Homo sapiens KLF12 – Krueppel-like factor 12

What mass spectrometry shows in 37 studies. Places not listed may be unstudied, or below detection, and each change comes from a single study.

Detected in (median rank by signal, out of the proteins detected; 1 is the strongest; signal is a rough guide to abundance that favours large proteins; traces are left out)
medulloblastoma tumor [no. 4000 of 8300 (1 study)]
medulloblastoma [no. 4200 of 7700 (2 studies, 3900 to 4500)]
Jurkat cells [no. 4900 of 8000 (2 studies, 4400 to 5500)]
Merkel cell carcinoma xenograft tumor (Homo sapiens with Mus musculus) [no. 5900 of 11000 (1 study)]
RC-K8 cells [no. 5200 of 7800 (1 study)]
iPSC-derived cardiomyocytes [no. 6200 of 11000 (1 study)]

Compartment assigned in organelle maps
nucleus [HEK293 cells, iNeurons]

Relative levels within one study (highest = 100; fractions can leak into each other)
haematopoietic and lymphoid cancer cell lines 100, stomach cancer cell lines 80, autonomic ganglia cancer cell lines 79, bone cancer cell lines 69, down to endometrium cancer cell lines 22
DND-41 cells 100, MOLT-14 cells 85, PF-382 cells 75, 697 cells 64, down to KOPN-8 cells 25

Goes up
primary human brain astrocytes cultured from healthy cortical tissue; SARS-CoV-2 infection vs mock: 1.3× (n=3)
human HEK293T cells; chronic heat stress 39 °C for 1 day vs 37 °C, wild type: 2.5× (n=3)
human HEK293T cells; chronic heat stress 39 °C for 4 days vs 37 °C, wild type: 1.8× (n=3)
human HEK293T cells; chronic heat stress 39 °C for 1 day vs 37 °C, Hsp90α knockout: 1.5× (n=3)
human HEK293T cells; cysteine-free medium vs complete medium (24 h): 1.7× (n=4)
human HFFF-TERT fibroblasts; MG132 (from 2 h after infection) vs no MG132, in vaccinia virus infection at 12 h: 1.7× (n=3)
H9 human embryonic stem cells differentiating into induced neurons by NGN2 induction; day 8 vs day 0 of neuronal differentiation: 1.6× (n=2)
H9 human embryonic stem cells differentiating into induced neurons by NGN2 induction; day 10 vs day 0 of neuronal differentiation: 2.1× (n=2)
H9 human embryonic stem cells differentiating into induced neurons by NGN2 induction; day 12 vs day 0 of neuronal differentiation: 2.3× (n=2)
human iPSC-derived cells carrying doxycycline-inducible NGN2, cultured feeder-free; day 7 of neuronal induction vs undifferentiated iPSCs: 3.8× (n=3)
human iPSC-derived cells carrying doxycycline-inducible NGN2, cultured feeder-free; day 14 of neuronal induction vs undifferentiated iPSCs: 2.1× (n=3)
human induced pluripotent stem cells 201B7 vs human dermal fibroblasts HDF1388 in culture; iPSC 201B7 vs parental dermal fibroblasts: 1.8× (n=3)
human KOLF2.1J iPSCs differentiated into neurons in culture; day 3 of neuronal differentiation vs undifferentiated iPSCs: 3.1× (n=5)
human KOLF2.1J iPSCs differentiated into neurons in culture; day 7 of neuronal differentiation vs undifferentiated iPSCs: 3.7× (n=5)
human KOLF2.1J iPSCs differentiated into neurons in culture; day 10 of neuronal differentiation vs undifferentiated iPSCs: 2.3× (n=5)
human KOLF2.1J iPSCs differentiated into neurons in culture; day 14 of neuronal differentiation vs undifferentiated iPSCs: 2.2× (n=5)
human KOLF2.1J iPSCs differentiated into neurons in culture; day 28 of neuronal differentiation vs undifferentiated iPSCs: 2.1× (n=5)
human LUHMES cells differentiated towards neurons in culture; day 15 of differentiation vs day 0, wild type: quantified only in WT day 15 (n=3)
human SH-SY5Y neuroblastoma cells; differentiated vs undifferentiated, wild type: 2× (n=3)
human SH-SY5Y neuroblastoma cells; differentiation for 10 days vs undifferentiated, wild type: 1.6× (n=3)
human SU-DHL-6 diffuse large B cell lymphoma cells; DOT1L inhibitor plus EZH2 inhibitor vs DMSO: 1.9× (n=4)

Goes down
primary B cells isolated from human peripheral blood and cultured; EBV infection (2 days) vs uninfected: 2× (n=3)
primary B cells isolated from human peripheral blood and cultured; EBV infection (4 days) vs uninfected: 2.2× (n=3)
primary B cells isolated from human peripheral blood and cultured; EBV infection (7 days) vs uninfected: 2.2× (n=3)
primary B cells isolated from human peripheral blood and cultured; EBV infection (14 days) vs uninfected: 2.1× (n=3)
human HEK293T cells; MG132 vs DMSO in complete medium: 1.9× (n=4)
human HEK293T cells; MLN4924 vs DMSO in complete medium: 1.6× (n=4)
human HEK293T cells; MG132 vs DMSO in cysteine-free medium: 1.9× (n=4)
human HEK293T cells; MLN4924 vs DMSO in cysteine-free medium: 1.6× (n=4)
NP-40-insoluble fraction of human IMR90 lung fibroblasts; replicative senescent vs proliferative: 1.6× (n=4)
NP-40-soluble fraction of human IMR90 lung fibroblasts; replicative senescent vs proliferative, both ATP-supplemented: 1.7× (n=4)
total lysate of human IMR90 lung fibroblasts; replicative senescent vs proliferative: 1.5× (n=4)
H9 human embryonic stem cells differentiating into induced neurons by NGN2 induction; day 1 vs day 0 of neuronal differentiation: 1.6× (n=2)
human MDA-MB-231 breast cancer cells; palbociclib (7 days) vs DMSO, in serum-containing medium: 1.6× (n=2)
human MDA-MB-231 breast cancer cells; palbociclib (7 days) vs DMSO, serum-free medium for the last 24 h: 1.8× (n=3)
human NCI-H660 cells; compound T (48 h) vs DMSO: 1.7× (n=3)
hSYN1::dTomato-positive cells FACS-sorted from telencephalic organoids grown from human H9 dual reporter stem cells; day 120 vs day 40 in hSYN1::dTomato+ neurons: 1.4× (n=3)
human OV231 ovarian cancer cells; wheldone (1 µM, 24 h) vs DMSO: 2.1× (n=3)

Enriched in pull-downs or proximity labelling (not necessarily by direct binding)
GlcNAz click-chemistry pull-downs from human HEK293T cells; GlcNAz labeling vs no GlcNAz: 16× (n=3)

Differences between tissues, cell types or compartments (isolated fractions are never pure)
Homo sapiens CD4+ T cells; nucleus vs cytosol, resting cells: 2× higher (n=3)
human neural stem cells; nucleus vs cytosol: 3.9× higher (n=4)

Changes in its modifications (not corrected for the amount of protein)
S202 phosphorylation (Q9Y4X4): human pluripotent stem cells differentiating into cerebral organoids; 8 days vs 0 min of differentiation: 1.3× higher (n=4)
S273 phosphorylation (Q9Y4X4): human RPE1 epithelial cells; DYRK1B-SFB overexpression (doxycycline, 36 h) vs DYRK1B control line: 1.4× higher (n=2)
S293 phosphorylation (Q9Y4X4): human BL-2 Burkitt lymphoma cells; 30 min anti-IgM stimulation vs unstimulated, both with DMSO solvent: 1.5× lower (n=2)
S293 phosphorylation (Q9Y4X4): human RPE-1 retinal pigment epithelial cells; DYRK1A(WT)-SFB overexpression vs parental: 2.3× higher (n=4)
S293 phosphorylation (Q9Y4X4): human RPE-1 retinal pigment epithelial cells; kinase-dead DYRK1A(K188R)-SFB vs wild-type DYRK1A-SFB overexpression: 2.1× lower (n=4)
S42 phosphorylation (Q9Y4X4): human pluripotent stem cells differentiating into cerebral organoids; 8 days vs 0 min of differentiation: 1.7× higher (n=4)
Y197 phosphorylation (Q9Y4X4): human cardiac myocytes (HCM) in culture; 10% serum (10 min) vs untreated: 3.6× lower (n=4)